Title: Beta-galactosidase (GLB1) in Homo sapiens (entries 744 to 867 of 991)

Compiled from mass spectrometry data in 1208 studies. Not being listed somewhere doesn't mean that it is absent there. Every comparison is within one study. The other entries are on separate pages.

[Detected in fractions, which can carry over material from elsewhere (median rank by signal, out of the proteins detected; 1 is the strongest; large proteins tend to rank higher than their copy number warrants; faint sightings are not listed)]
- SW480 cells, culture medium | rank 980 of 5100 (1 study)
- NLF cells, plasma membrane | rank 910 of 4300 (1 study)
- SK-N-AS cells, plasma membrane | rank 920 of 4400 (1 study)
- foreskin fibroblasts, cytoplasm | rank 1100 of 5900 (1 study)
- brain microvascular endothelial cells, extracellular vesicles | rank 770 of 2900 (1 study)
- HEK293 cells, mitochondria | rank 1100 of 5600 (2 studies, 910 to 1400)
- HCT116 cells, nucleus | rank 1100 of 4700 (1 study)
- HEK293F cells, cytoplasm | rank 1200 of 5700 (1 study)
- HEK293T cells, REEP5-positive ER membrane vesicles | rank 970 of 3700 (1 study)
- retinal pigment epithelium, mitochondria-enriched fraction | rank 1000 of 4100 (1 study)
- neuroblastoma xenograft, plasma membrane | rank 1100 of 4500 (1 study)
- HBEC34-KT cells, culture medium | rank 1300 of 5000 (1 study)
- HEK293T cells, microsomes | rank 1800 of 6400 (1 study)
- IMR-90 cells, soluble fraction | rank 2100 of 7100 (1 study)

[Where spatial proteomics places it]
- lysosome | U2OS cells, Flp-In 293 cells, MRC-5 cells, fibroblasts, HFFF2 cells, liver, HEK293 cells, SGBS adipocytes, SGBS preadipocytes, iNeurons, CFBE41o- cells, A549 cells

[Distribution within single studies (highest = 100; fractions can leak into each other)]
- thyroid cancer cells 100, central nervous system cancer cell lines 96, biliary tract cancer cell lines 86, endometrium cancer cell lines 81, down to autonomic ganglia cancer cell lines 39
- PC-3 cells 100, RERF-LC-KJ cells 18, ABC-1 cells 12
- HCC1569 cells 100, SK-BR-3 cells 73, MCF7 cells 65, LCC2 cells 61, down to BT-549 cells 33
- HCC1419 cells 100, T47D cells 83, MCF7 cells 78, HCC38 cells 67, down to SUM149PT cells 40
- SUM185PE cells 100, MDA-MB-453 cells 56, MDA-MB-231 cells 53, HCC1599 cells 50, down to BT-549 cells 25
- hepatocytes 100, hepatic stellate cells 91, Kupffer cells 75, liver sinusoidal endothelial cells 26
- foreskin fibroblasts 100, embryoid bodies 62, induced pluripotent stem cells 48
- embryoid bodies 100, foreskin fibroblasts 63, embryonic stem cells 39
- MM1 cells 100, Mono-Mac-6 cells 82, U-937 cells 82, THP-1 cells 60, down to RS4;11 cells 7
- RPMI-7951 cells 100, SK-MEL-3 cells 82, G-361 cells 72, SH-4 cells 51, down to SK-MEL-1 cells 18
- TALL-104 cells 100, PEER cells 93, COG-LL-355h cells 91, RPMI-8402 cells 86, down to HPB-ALL cells 22
- TT cells 100, KYSE-270 cells 27, SU.86.86 cells 18, COR-L24 cells 11
- HEK293T cells 100, Jurkat cells 82, SK-N-AS cells 65, CAL-33 cells 48
- RPE1 cells 100, HEK293T cells 80, U2OS cells 60, HCT116 cells 43
- HepG2 cells 100, SNU-387 cells 88, SNU-182 cells 77, HuH-6 cells 68, down to PH5CH hepatocytes 14
- SK-MEL-2 cells 100, MCF7 cells 92, K562 cells 89, NCI-H1975 cells 80, down to A431 cells 34
- HPAC cells 100, MIA PaCa-2 cells 87, AsPC-1 cells 83, SW1990 cells 35, down to PANC-1 cells 26
- HepG2 cells 100, SNU-387 cells 89, SNU-182 cells 77, Huh-6 cells 68, down to PH5CH-LTm cells 14
- NIH:OVCAR-3 cells 100, OVSAHO cells 90, IGROV1 cells 72, A2780 cells 60, down to JHOC-5 cells 18
- NOMO-1 cells 100, MOLM-16 cells 49, K562 cells 44
- MCF10A cells 100, MDA-MB-231 cells 91, BT-549 cells 3
- fractions of HEK293T cells: REEP5-positive ER membrane vesicles 100, microsomes 58, whole 35
- fractions of MDA-MB-231 cells: small extracellular vesicles 100, blebbisomes 90, motile vesicles 76, large extracellular vesicles 46

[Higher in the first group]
- human 1BR3-hTERT immortalized fibroblasts; 6 Gy irradiation (48 h) vs untreated, in PBRM1 knockout cells: 2-fold (n=2)
- human 22Rv1 prostate cancer cells vs human RWPE-1 benign prostate epithelial cells; 22Rv1 prostate cancer cells vs benign RWPE-1 cells, both in MEM: 2.2-fold (n=3)
- human A431 epidermoid carcinoma cells; gefitinib (48 h) vs untreated, both with control siRNA: 1.4-fold (n=3)
- human A549 lung carcinoma cells (lysate); actinomycin D + nutlin-3a vs untreated: 6.3-fold (n=3)
- human A549 lung adenocarcinoma cells pre-treated with interferon alpha; RTCB knockout vs non-targeting control, both pre-treated with interferon alpha: 1.6-fold (n=4)
- human A549 lung adenocarcinoma cells; dexamethasone (1 µM, 48 h) vs untreated: 1.7-fold (n=4)
- human A673 Ewing sarcoma cells with doxycycline-inducible EWSR1-FLI1 shRNA; doxycycline-induced EWSR1-FLI1 knockdown vs untreated: 2-fold (n=3)
- human ASC/TERT1 adipose-derived mesenchymal stem cells carrying an empty vector; osteogenic induction for 14 days vs growth medium (day 0), mock control cells: 1.9-fold (n=3)
- human ASC/TERT1 adipose-derived mesenchymal stem cells carrying a control shRNA vector; osteogenic induction for 14 days vs growth medium (day 0), control shRNA cells: 1.6-fold (n=3)
- chromatin fraction of human BLaER1 cells; 24 h after induction vs uninduced, both DMSO vehicle: 2.3-fold (n=3)
- primary human brain microvascular endothelial cells expanded in culture; 100 µM paraquat (24 h) vs untreated: 1.6-fold (n=3)
- surgically resected breast tissue from patients with triple-negative breast cancer; triple-negative breast tumor vs matched adjacent non-tumor tissue: 2.3-fold (n=9)
- engineered cardiac microtissues from human embryonic stem cell-derived cardiomyocytes and fibroblasts; hESC-macrophage engraftment vs no macrophages, day 3: 1.7-fold (n=7)
- engineered cardiac microtissues from human embryonic stem cell-derived cardiomyocytes and fibroblasts; hESC-macrophage engraftment vs no macrophages, day 14: 1.8-fold (n=9)
- chronically stimulated human primary CD8+ T cells expanded in culture; TWS119 (7 µmol/L) vs DMSO: 1.6-fold (n=3)
- primary chronic lymphocytic leukemia B cells from peripheral blood of patients, cultured ex vivo; 96 h after BCR stimulation vs before stimulation: 3.5-fold (n=6)
- extracellular vesicles isolated from the interstitium of human colon tissue; colon tumour vs non-tumour mucosa: 2.1-fold (n=10)
- 10-week cortical organoids differentiated from human induced pluripotent stem cells vs human induced pluripotent stem cells (UCLiOO017-A-1 line); cortical organoids (BrainPhys medium) vs undifferentiated iPSCs: 2.1-fold (n=3)
- cultured human cancer cells carrying mutant p53 R273H; p62 knockdown vs control shRNA: 2.2-fold (n=2)
- cultured human cancer cells carrying mutant p53 R273H; p53 and p62 double knockdown vs control shRNA: 2-fold (n=2)
- human neural stem cells differentiated in culture for 14 days vs human neural stem cells in culture; 14 days of differentiation (PBS) vs undifferentiated: 1.5-fold (n=3)
- human neocortex-derived neuroepithelial stem cell cultures; 60 days of differentiation vs undifferentiated stem cells: 5.9-fold (n=3)
- human neocortex-derived neuroepithelial stem cell cultures; 90 days of differentiation vs undifferentiated stem cells: 2.5-fold (n=3)
- human neocortex-derived neuroepithelial stem cell cultures; 120 days of differentiation vs undifferentiated stem cells: 8.9-fold (n=2)
- embryoid bodies differentiated from human H9 embryonic stem cells vs human H9 embryonic stem cells; embryoid body differentiation vs undifferentiated stem cells: 1.3-fold (n=3)
- embryoid bodies differentiated from human HS980 embryonic stem cells vs human HS980 embryonic stem cells; embryoid body differentiation vs undifferentiated stem cells: 2.5-fold (n=3)
- human EW-1 Ewing sarcoma cells with doxycycline-inducible EWSR1-FLI1 shRNA; doxycycline-induced EWSR1-FLI1 knockdown vs untreated: 2.3-fold (n=3)
- human EW-22 Ewing sarcoma cells with doxycycline-inducible EWSR1-FLI1 shRNA; doxycycline-induced EWSR1-FLI1 knockdown vs untreated: 1.8-fold (n=3)
- human EW-7 Ewing sarcoma cells with doxycycline-inducible EWSR1-FLI1 shRNA; doxycycline-induced EWSR1-FLI1 knockdown vs untreated: 1.6-fold (n=3)
- human GSC456 glioblastoma stem cells; YRDC knockdown vs control knockdown, both in high threonine medium: 2-fold (n=4)
- human HCC827 lung adenocarcinoma cells; gefitinib-resistant HCC827/GR vs parental HCC827: 3.8-fold (n=3)
- human HEK293 cells; MRPS27 knockout vs wild type: 2.2-fold (n=4)
- human HEK293 cells; ATP5F1B knockout vs wild type: 1.7-fold (n=3)
- human HEK293 wild-type cells; hypoxia (1% O2, 1 week) vs normoxia (21% O2): 1.7-fold (n=3)
- human HEK293T cells; chronic heat stress 39 °C for 4 days vs 37 °C, wild type: 1.5-fold (n=3)
- CD34-positive hematopoietic stem cells from mobilized peripheral blood of healthy donors, expanded in vitro; 14 days on 2D polystyrene vs day 0: 2.2-fold (n=4)
- CD34-positive hematopoietic stem cells from mobilized peripheral blood of healthy donors, expanded in vitro; 14 days on 3D PDMS scaffolds vs day 0: 2.2-fold (n=4)
- human induced pluripotent stem cells undergoing hepatogenic differentiation; day 12 of hepatogenic differentiation vs day 0 undifferentiated: 6.5-fold (n=4)
- human induced pluripotent stem cells undergoing hepatogenic differentiation; day 12 of HC3X differentiation vs day 0 undifferentiated: 8.8-fold (n=4)
- human induced pluripotent stem cells undergoing hepatogenic differentiation; day 20 of HC3X differentiation vs day 0 undifferentiated: 12-fold (n=4)
- human HL-60 acute myeloid leukemia cells; venetoclax-azacitidine resistant subline vs parental: 2.1-fold (n=4)
- human HT29 colorectal cancer cells; PHD2 and GSTP1 double knockout vs control: 2.7-fold (n=3)
- human hTERT RPE-1 retinal pigment epithelial cells; ionizing radiation-induced senescence vs proliferating cells: 3.2-fold (n=4)
- human imBMEP-A immortalized bone marrow erythroid progenitor cells; day 7 vs day 0 of differentiation: 7.7-fold (n=8)
- NP-40-insoluble fraction of human IMR90 lung fibroblasts; replicative senescent vs proliferative: 1.8-fold (n=4)
- NP-40-insoluble fraction of human IMR90 lung fibroblasts; replicative senescent vs proliferative, both ATP-supplemented: 1.8-fold (n=4)
- NP-40-soluble fraction of human IMR90 lung fibroblasts; replicative senescent vs proliferative: 1.7-fold (n=4)
- NP-40-soluble fraction of human IMR90 lung fibroblasts; replicative senescent vs proliferative, both ATP-supplemented: 1.8-fold (n=4)
- total lysate of human IMR90 lung fibroblasts; replicative senescent vs proliferative: 1.6-fold (n=4)
- proliferative early-passage human IMR90 lung fibroblasts; Inflachromene (5 days) vs untreated: 1.8-fold (n=3)
- induced hepatocytes differentiated from human iPSCs in culture vs human induced pluripotent stem cells; induced hepatocytes vs iPSCs, both control: 7-fold (n=5)
- human hiPSC-derived Ngn2-induced neurons vs human hiPSCs; Ngn2-induced neurons (18 days) vs hiPSCs: 1.7-fold (n=2)
- H9 human embryonic stem cells differentiating into induced neurons by NGN2 induction; day 4 vs day 0 of neuronal differentiation: 1.4-fold (n=2)
- H9 human embryonic stem cells differentiating into induced neurons by NGN2 induction; day 6 vs day 0 of neuronal differentiation: 1.4-fold (n=2)
- H9 human embryonic stem cells differentiating into induced neurons by NGN2 induction; day 8 vs day 0 of neuronal differentiation: 1.3-fold (n=2)
- H9 human embryonic stem cells differentiating into induced neurons by NGN2 induction; day 10 vs day 0 of neuronal differentiation: 1.6-fold (n=2); this study has 2 more such comparisons
- human iPSC-derived cells carrying doxycycline-inducible NGN2, cultured feeder-free; day 7 of neuronal induction vs undifferentiated iPSCs: 2.9-fold (n=3)
- human iPSC-derived cells carrying doxycycline-inducible NGN2, cultured feeder-free; day 14 of neuronal induction vs undifferentiated iPSCs: 3.3-fold (n=3)
- infrarenal abdominal aorta tissue from human adults; aneurysm tissue without thrombus vs control aorta: 2.2-fold (n=5)
- human iPSC-derived cardiomyocytes; day 60 vs day 5 of maturation, cTnC D65A mutant: 2.5-fold (n=3)
- human iPSC-derived endothelial cells vs human induced pluripotent stem cells; iPSC-derived endothelial cells (day 21) vs undifferentiated iPSCs: 2.2-fold (n=3)
- human induced pluripotent stem cells differentiated into keratinocytes in culture; day 17 of differentiation vs day 0: 3.1-fold (n=5)
- human KOLF2.1J iPSCs differentiated into neurons in culture; day 7 of neuronal differentiation vs undifferentiated iPSCs: 1.9-fold (n=5)
- human KOLF2.1J iPSCs differentiated into neurons in culture; day 10 of neuronal differentiation vs undifferentiated iPSCs: 1.9-fold (n=5)
- human KOLF2.1J iPSCs differentiated into neurons in culture; day 14 of neuronal differentiation vs undifferentiated iPSCs: 1.7-fold (n=5)
- human KOLF2.1J iPSCs differentiated into neurons in culture; day 21 of neuronal differentiation vs undifferentiated iPSCs: 1.7-fold (n=5)
- human KOLF2.1J iPSCs differentiated into neurons in culture; day 28 of neuronal differentiation vs undifferentiated iPSCs: 1.6-fold (n=5)
- human Ff-I01 iPSCs differentiated into hepatocyte-like cells in 2D culture; day 9 of differentiation vs day 0 iPSCs: 2.1-fold (n=3)
- human Ff-I01 iPSCs differentiated into hepatocyte-like cells in 2D culture; day 11 of differentiation vs day 0 iPSCs: 3.6-fold (n=3)
- human Ff-I01 iPSCs differentiated into hepatocyte-like cells in 2D culture; day 13 of differentiation vs day 0 iPSCs: 4.9-fold (n=3)
- human Ff-I01 iPSCs differentiated into hepatocyte-like cells in 2D culture; day 17 of differentiation vs day 0 iPSCs: 11-fold (n=2)
- human Ff-I01 iPSCs differentiated into hepatocyte-like cells in 2D culture; day 21 of differentiation vs day 0 iPSCs: 11-fold (n=3)
- human jejunal enteroids derived from adult stem cells; basal-out suspension culture vs Matrigel culture, both in differentiation medium for 6 days: 1.6-fold (n=4)
- human jejunal enteroids derived from adult stem cells; apical-out suspension culture vs Matrigel culture, both in differentiation medium for 6 days: 2.1-fold (n=4)
- human K562 cells with SNORD127 gene inactivated; PMA vs untreated, in SNORD127-inactivated cells: 1.8-fold (n=3)
- human K562 cells with SNORD98 gene inactivated; PMA vs untreated, in SNORD98-inactivated cells: 1.7-fold (n=4)
- human K562 cells with SNORD91A gene inactivated; PMA vs untreated, in SNORD91A-inactivated cells: 2.2-fold (n=4)
- lysosomes isolated by Lyso-IP from human K562 CRISPRi cells (total lysosomal extract); MYLIP knockdown vs non-targeting control: 1.5-fold (n=3)
- formalin-fixed paraffin-embedded kidney transplant biopsies from patients; T-cell-mediated rejection vs stable graft function control: 4.4-fold (n=5, technical repeats)
- immortalized human KM155C25 skeletal muscle satellite cells; differentiation day 1 (24 h) vs proliferating myoblasts (day -1): 1.5-fold (n=3)
- immortalized human KM155C25 skeletal muscle satellite cells; differentiation day 2 (48 h) vs proliferating myoblasts (day -1): 1.6-fold (n=3)
- immortalized human KM155C25 skeletal muscle satellite cells; differentiation day 3 (72 h) vs proliferating myoblasts (day -1): 1.5-fold (n=3)
- immortalized human KM155C25 skeletal muscle satellite cells; differentiation day 4 (96 h) vs proliferating myoblasts (day -1): 1.5-fold (n=3)
- RIPA-soluble protein fraction of human liver tissue; severe alcohol-related hepatitis vs healthy liver: 1.7-fold (n=11)
- RIPA-soluble protein fraction of human liver tissue; severe alcohol-related hepatitis vs alcohol-related cirrhosis: 2.1-fold (n=12)
- human LM3 hepatocellular carcinoma cells; MALAT1 knockdown vs negative control: quantified only in MALAT1 knockdown (n=3)